## ccdc22 Coiled-coil domain-containing protein 22 in Danio rerio [Q4V909]

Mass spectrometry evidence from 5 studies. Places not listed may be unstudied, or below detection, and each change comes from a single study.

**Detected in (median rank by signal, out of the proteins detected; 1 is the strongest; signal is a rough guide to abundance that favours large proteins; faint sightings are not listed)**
• sperm — #1900 of 4700 (1 study)
• embryo — #2600 of 5700 (2 studies, 1800 to 3500)
• larval trunk — #4600 of 6800 (1 study)
• PAC2 cells — #4500 of 6400 (1 study)